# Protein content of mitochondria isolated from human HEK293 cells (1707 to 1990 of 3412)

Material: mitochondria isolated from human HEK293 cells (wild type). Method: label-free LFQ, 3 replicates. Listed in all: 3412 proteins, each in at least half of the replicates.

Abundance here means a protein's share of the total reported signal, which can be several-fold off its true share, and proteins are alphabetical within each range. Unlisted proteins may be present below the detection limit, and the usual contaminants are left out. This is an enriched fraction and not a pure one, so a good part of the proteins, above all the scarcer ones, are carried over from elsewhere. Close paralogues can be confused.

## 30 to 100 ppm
AARS1 [P49588]: known location: cytoplasm and nucleus; ABHD12 [Q8N2K0]: known location: endoplasmic reticulum; ABLIM1 [O14639]: known location: cytoplasm and cytoskeleton; ACADS [P16219]: known location: mitochondrion; ACP6 [Q9NPH0]: known location: mitochondrion; ADAMTS1 [Q9UHI8]: known location: secreted and extracellular space; ADGRE5 [P48960]: known location: cell membrane and secreted; ADSS2 [P30520]: known location: cytoplasm and mitochondrion; AGA [P20933]: known location: lysosome; AGRN [O00468]: known location: secreted and extracellular space; AKR1B1 [P15121]: known location: cytoplasm; ANP32A [P39687]: known location: nucleus and cytoplasm; ANXA11 [P50995]: known location: cytoplasm and melanosome; AP1M1 [Q9BXS5]: known location: Golgi and cytoplasmic vesicle; ARHGEF7 [Q14155]: known location: cell junction and focal adhesion; ARMC1 [Q9NVT9]: known location: cytoplasm and mitochondrion; ARPC1B [O15143]: known location: cytoplasm and cytoskeleton; ATP1A3 [P13637]: known location: cell membrane; ATP2C1 [P98194]: known location: Golgi; ATP6V0A2 [Q9Y487]: known location: cell membrane and endosome membrane; ATP6V1C1 [P21283]: known location: cytoplasmic vesicle and secretory vesicle; ATP6V1F [Q16864]: known location: cytoplasmic vesicle and secretory vesicle; ATP6V1H [Q9UI12]: known location: cytoplasmic vesicle and clathrin-coated vesicle membrane; ATPAF2 [Q8N5M1]: known location: mitochondrion.
ATXN10 [Q9UBB4]: known location: cytoplasm and perinuclear region; BAK1 [Q16611]: known location: mitochondrion; BOLA3 [Q53S33]: known location: mitochondrion; C1orf21 [Q9H246]; CARMIL1 [Q5VZK9]: known location: cytoplasm and cytoskeleton; CBR1 [P16152]: known location: cytoplasm; CCDC124 [Q96CT7]: known location: cytoplasm and cytoskeleton; CCNY [Q8ND76]: known location: cell membrane and nucleus; CD99L2 [Q8TCZ2]: known location: cell membrane and cell junction; CDC42BPB [Q9Y5S2]: known location: cytoplasm and cell membrane; CFL2 [Q9Y281]: known location: nucleus and cytoplasm; CHCHD10 [Q8WYQ3]: known location: mitochondrion; CLTB [P09497]: known location: cytoplasmic vesicle membrane and membrane; COA1 [Q9GZY4]: known location: mitochondrion; COA5 [Q86WW8]; COL4A1/COL4A5 [P02462]: known location: secreted and extracellular space; COMTD1 [Q86VU5]: known location: membrane; COPA [P53621]: known location: cytoplasm and Golgi; COQ6 [Q9Y2Z9]: known location: mitochondrion and Golgi; COX18 [Q8N8Q8]: known location: mitochondrion; COX19 [Q49B96]: known location: cytoplasm and cytosol; COX20 [Q5RI15]: known location: mitochondrion; CRELD2 [Q6UXH1]: known location: endoplasmic reticulum; CSK [P41240]: known location: cytoplasm and cell membrane.
CSNK1G3 [Q9Y6M4]: known location: cytoplasm; CSNK2B [P67870]: known location: nucleus; CUX1 [Q13948]: known location: Golgi; DAB2 [P98082]: known location: cytoplasm and cytoplasmic vesicle; DBI [P07108]: known location: endoplasmic reticulum and Golgi; DBNL [Q9UJU6]: known location: cytoplasm and cytoskeleton; DDX20 [Q9UHI6]: known location: cytoplasm and nucleus; DEK [P35659]: known location: nucleus; DENR [O43583]: known location: cytoplasm; DGLUCY [Q7Z3D6]: known location: mitochondrion; DIP2B [Q9P265]: known location: cell projection and dendrite; DLG3 [Q92796]; DNAJA2 [O60884]: known location: membrane; DNAJB1 [P25685]: known location: cytoplasm and nucleus; DNM1L [O00429]: known location: cytoplasm and cytosol; DSC2 [Q02487]: known location: cell membrane and cell junction; DVL2 [O14641]: known location: cell membrane and cytoplasm; DYNLT1 [P63172]: known location: Golgi and cytoplasm; ECHDC1 [Q9NTX5]: known location: cytoplasm and cytosol; EFTUD2 [Q15029]: known location: nucleus; EGFR [P00533]: known location: cell membrane and endoplasmic reticulum; EIF2S2 [P20042]: known location: cytoplasm and cytosol; EIF3G [O75821]: known location: cytoplasm and nucleus; EIF3L [Q9Y262]: known location: cytoplasm.
EIF4E [P06730]: known location: cytoplasm and p-body; EIF4G2 [P78344]; EIF5B [O60841]: known location: cytoplasm; ELAVL1 [Q15717]: known location: cytoplasm and nucleus; ELOVL1 [Q9BW60]: known location: endoplasmic reticulum; EMC6 [Q9BV81]: known location: endoplasmic reticulum; ENTR1 [Q96C92]: known location: cytoplasm and early endosome; EPDR1 [Q9UM22]: known location: lysosome and secreted; EPHA7 [Q15375]: known location: cell membrane; ERBB2 [P04626]: known location: cell membrane and cell projection; EXOC5 [O00471]: known location: cytoplasm and midbody; EXTL2 [Q9UBQ6]: known location: endoplasmic reticulum and secreted; F11R [Q9Y624]: known location: cell junction and tight junction; FAM20B [O75063]: known location: Golgi; FAM210A [Q96ND0]: known location: membrane and mitochondrion; FARS2 [O95363]: known location: mitochondrion; FAS [P25445]: known location: cell membrane and membrane raft; FBL [P22087]: known location: nucleus and nucleolus; FDPS [P14324]: known location: cytoplasm; FDX2 [Q6P4F2]: known location: mitochondrion; FKBP9 [O95302]: known location: endoplasmic reticulum; FNDC3A [Q9Y2H6]: known location: Golgi; FTH1 [P02794]: known location: cytoplasm and lysosome; G6PD [P11413]: known location: cytoplasm and cytosol.
GALNT3 [Q14435]: known location: Golgi; GEMIN5 [Q8TEQ6]: known location: nucleus and nucleoplasm; GFER [P55789]: known location: mitochondrion and cytoplasm; GGCX [P38435]: known location: endoplasmic reticulum; GIPC1 [O14908]: known location: cytoplasm and membrane; GNAO1 [P09471]: known location: cell membrane and membrane; GNAQ [P50148]: known location: cell membrane and Golgi; GNG4 [P50150]: known location: cell membrane; GOLGA3 [Q08378]: known location: cytoplasm and Golgi; GOLGA7 [Q7Z5G4]: known location: Golgi; GOSR1 [O95249]: known location: Golgi; GPD1L [Q8N335]: known location: cytoplasm; GPRIN1 [Q7Z2K8]: known location: cell membrane and cell projection; GSK3A [P49840]; H1-10 [Q92522]: known location: nucleus and chromosome; HLA-B [P01889]: known location: cell membrane and endoplasmic reticulum; HNRNPA0 [Q13151]: known location: nucleus; HNRNPDL [O14979]: known location: nucleus and cytoplasm; HNRNPR [O43390]: known location: nucleus and microsome; HSD17B8 [Q92506]: known location: mitochondrion; HSPA4L [O95757]: known location: cytoplasm and nucleus; HSPG2 [P98160]: known location: secreted and extracellular space; HSPH1 [Q92598]: known location: cytoplasm; IDE [P14735]: known location: cytoplasm and cytosol.
ILF2 [Q12905]: known location: nucleus and nucleolus; ILK [Q13418]: known location: cell junction and focal adhesion; IPO4 [Q8TEX9]: known location: cytoplasm and nucleus; ISOC2 [Q96AB3]: known location: cytoplasm and nucleus; ITGA1 [P56199]: known location: membrane; ITGA5 [P08648]: known location: cell membrane and cell junction; ITPR1 [Q14643]: known location: endoplasmic reticulum and cytoplasmic vesicle; ITPRID2 [P28290]: known location: cytoplasm; ITSN2 [Q9NZM3]: known location: cytoplasm; JAGN1 [Q8N5M9]: known location: endoplasmic reticulum; JAK1 [P23458]: known location: endomembrane system; JPH1 [Q9HDC5]: known location: cell membrane and endoplasmic reticulum; KDSR [Q06136]: known location: endoplasmic reticulum; KIAA0319L [Q8IZA0]: known location: cytoplasmic granule membrane and Golgi; KIF2A [O00139]: known location: cytoplasm and cytoskeleton; LARP4 [Q71RC2]: known location: cytoplasm and stress granule; LIMS1 [P48059]: known location: cell junction and focal adhesion; LMF2 [Q9BU23]: known location: endoplasmic reticulum; LMNB2 [Q03252]: known location: nucleus; LNPEP [Q9UIQ6]: known location: cell membrane and secreted; LPCAT2 [Q7L5N7]: known location: endoplasmic reticulum and Golgi; LRRC47 [Q8N1G4]; LRRC8A [Q8IWT6]: known location: cell membrane and lysosome; LYRM2 [Q9NU23]: known location: mitochondrion.
MAGT1 [Q9H0U3]: known location: cell membrane and endoplasmic reticulum; MANBA [O00462]: known location: lysosome; MAP4K4 [O95819]: known location: cytoplasm; MARCHF5 [Q9NX47]: known location: mitochondrion and endoplasmic reticulum; MAZ [P56270]: known location: nucleus; MCAM [P43121]: known location: membrane; MCFD2 [Q8NI22]: known location: endoplasmic reticulum and Golgi; MET [P08581]: known location: membrane and secreted; METTL15 [A6NJ78]: known location: mitochondrion; MFN1 [Q8IWA4]: known location: mitochondrion and cytoplasm; MGRN1 [O60291]: known location: early endosome and cytoplasm; MPP2 [Q14168]: known location: cytoplasm and cytoskeleton; MRPL33 [O75394]: known location: mitochondrion; MRPS21 [P82921]: known location: mitochondrion; MSMO1 [Q15800]: known location: endoplasmic reticulum; MTIF3 [Q9H2K0]: known location: mitochondrion; MUL1 [Q969V5]: known location: mitochondrion and peroxisome; MXRA7 [P84157]: known location: membrane; MYH14 [Q7Z406]; NAPA [P54920]: known location: cell membrane; NAPG [Q99747]: known location: membrane and Golgi; NCAPD2 [Q15021]: known location: nucleus and cytoplasm; NCAPG [Q9BPX3]: known location: nucleus and cytoplasm; NCBP2AS2 [Q69YL0].
NF2 [P35240]: known location: cell projection and filopodium membrane; NISCH [Q9Y2I1]: known location: cell membrane and cytoplasm; NRAS [P01111]: known location: cell membrane and Golgi; NRCAM [Q92823]: known location: cell membrane and cell projection; NUDT8 [Q8WV74]: known location: mitochondrion; NUDT9 [Q9BW91]: known location: mitochondrion; NUMB [P49757]: known location: cell membrane and endosome membrane; NUP43 [Q8NFH3]: known location: chromosome and centromere; OTULINL [Q9NUU6]: known location: cytoplasm and endoplasmic reticulum; OXLD1 [Q5BKU9]; P3H3 [Q8IVL6]: known location: endoplasmic reticulum; PAG1 [Q9NWQ8]: known location: cell membrane; PAK4 [O96013]: known location: cytoplasm; PALS1 [Q8N3R9]: known location: Golgi and cell membrane; PDF [Q9HBH1]: known location: mitochondrion; PDK2 [Q15119]: known location: mitochondrion; PDLIM5 [Q96HC4]: known location: postsynaptic density and presynapse; PDSS2 [Q86YH6]: known location: mitochondrion; PDZD8 [Q8NEN9]: known location: endoplasmic reticulum; PFDN2 [Q9UHV9]: known location: nucleus and cytoplasm; PHF6 [Q8IWS0]: known location: nucleus and nucleolus; PHYH [O14832]: known location: peroxisome; PIBF1 [Q8WXW3]: known location: cytoplasm and cytoskeleton; PIGK [Q92643]: known location: endoplasmic reticulum.
PIK3R2 [O00459]; PISD [Q9UG56]: known location: mitochondrion and cytoplasm; PLCB3 [Q01970]: known location: cytoplasm and membrane; PLEKHA7 [Q6IQ23]: known location: cell junction and adherens junction; PLGRKT [Q9HBL7]: known location: cell membrane; PLPP1 [O14494]: known location: cell membrane and apical cell membrane; PNP [P00491]: known location: cytoplasm; PPP5C [P53041]: known location: nucleus and cytoplasm; PREPL [Q4J6C6]: known location: cytoplasm and cytosol; PRMT5 [O14744]: known location: cytoplasm and nucleus; PRNP [P04156]: known location: cell membrane and Golgi; PROCR [Q9UNN8]: known location: membrane; PRRC2C [Q9Y520]: known location: cytoplasm and stress granule; PSMA1 [P25786]: known location: cytoplasm and nucleus; PSMB2 [P49721]: known location: cytoplasm and nucleus; PSMB5 [P28074]: known location: cytoplasm and nucleus; PSMC6 [P62333]: known location: cytoplasm and nucleus; PTDSS1 [P48651]: known location: endoplasmic reticulum; PTPRK [Q15262]: known location: cell junction and adherens junction; PTRHD1 [Q6GMV3]; RAB11FIP5 [Q9BXF6]: known location: cytoplasm and recycling endosome membrane; RAB34 [Q9BZG1]: known location: cytoplasm and Golgi; RAP2C [Q9Y3L5]: known location: cytoplasm and recycling endosome membrane; RDH14 [Q9HBH5].
REEP4 [Q9H6H4]: known location: endoplasmic reticulum; RETSAT [Q6NUM9]: known location: endoplasmic reticulum; RFTN1 [Q14699]: known location: cell membrane and cytoplasm; RMND1 [Q9NWS8]: known location: mitochondrion; RPL37A [P61513]: known location: cytoplasm; RPS24 [P62847]: known location: cytoplasm and nucleus; RRAS2 [P62070]: known location: cell membrane and Golgi; SBDS [Q9Y3A5]: known location: cytoplasm and nucleus; SCD [O00767]: known location: endoplasmic reticulum; SDHAF3 [Q9NRP4]: known location: mitochondrion; SEL1L [Q9UBV2]: known location: endoplasmic reticulum; SELENOF [O60613]: known location: endoplasmic reticulum; SEPTIN8 [Q92599]: known location: cytoplasm and cytoskeleton; SHOC2 [Q9UQ13]: known location: cytoplasm and nucleus; SLC25A21 [Q9BQT8]: known location: mitochondrion; SLC35B2 [Q8TB61]: known location: Golgi; SLC6A8 [P48029]: known location: cell membrane and apical cell membrane; SLC7A1 [P30825]: known location: cell membrane; SMCHD1 [A6NHR9]: known location: chromosome; SMIM20 [Q8N5G0]: known location: mitochondrion and secreted; SMPDL3B [Q92485]: known location: secreted and cell membrane; SNRNP200 [O75643]: known location: nucleus; SNX14 [Q9Y5W7]: known location: lysosome and late endosome membrane; SOAT1 [P35610]: known location: endoplasmic reticulum.
SPCS1 [Q9Y6A9]: known location: endoplasmic reticulum; SPCS3 [P61009]: known location: endoplasmic reticulum; SQOR [Q9Y6N5]: known location: mitochondrion; SRPK1 [Q96SB4]: known location: cytoplasm and nucleus; SRSF7 [Q16629]: known location: nucleus and cytoplasm; STARD9 [Q9P2P6]: known location: cytoplasm and cytoskeleton; STAU1 [O95793]: known location: cytoplasm and rough endoplasmic reticulum; STXBP2 [Q15833]; SYNE2 [Q8WXH0]: known location: nucleus and sarcoplasmic reticulum membrane; TAOK2 [Q9UL54]: known location: cytoplasmic vesicle membrane and cytoplasm; TAPBP [O15533]: known location: endoplasmic reticulum; TBCE [Q15813]: known location: cytoplasm and cytoskeleton; TCERG1 [O14776]: known location: nucleus; TCOF1 [Q13428]: known location: nucleus and nucleolus; TEFM [Q96QE5]: known location: mitochondrion; TEX264 [Q9Y6I9]: known location: endoplasmic reticulum and cytoplasmic vesicle; THEM4 [Q5T1C6]: known location: cell membrane and cell projection; TIMM29 [Q9BSF4]: known location: mitochondrion; TMEM160 [Q9NX00]: known location: mitochondrion; TMEM161A [Q9NX61]: known location: membrane; TMEM165 [Q9HC07]: known location: Golgi; TMEM192 [Q8IY95]: known location: lysosome and late endosome; TMEM230 [Q96A57]: known location: membrane and Golgi; TMEM87A [Q8NBN3]: known location: cell membrane and Golgi.
TMX2 [Q9Y320]: known location: endoplasmic reticulum and mitochondrion; TNPO1 [Q92973]: known location: cytoplasm and nucleus; TOR1A [O14656]: known location: endoplasmic reticulum and nucleus; TRABD [Q9H4I3]; TRAM1 [Q15629]: known location: endoplasmic reticulum; TRIM25 [Q14258]: known location: cytoplasm and stress granule; TRIM28 [Q13263]: known location: nucleus; TRIP11 [Q15643]: known location: Golgi and cytoplasm; TRUB1 [Q8WWH5]: known location: nucleus and cytoplasm; TSPAN6 [O43657]: known location: membrane; TUBG1/TUBG2 [P23258]: known location: cytoplasm and cytoskeleton; TWNK [Q96RR1]: known location: mitochondrion; U2AF1/U2AF1L4 [Q01081]: known location: nucleus; UBQLN1 [Q9UMX0]: known location: cytoplasm and nucleus; USP6NL [Q92738]: known location: Golgi and cytoplasmic vesicle; VMA21 [Q3ZAQ7]: known location: endoplasmic reticulum and cytoplasmic vesicle; VPS29 [Q9UBQ0]: known location: cytoplasm and membrane; VTI1B [Q9UEU0]: known location: early endosome membrane and late endosome membrane; XPO1 [O14980]: known location: cytoplasm and nucleus; XPR1 [Q9UBH6]: known location: cell membrane.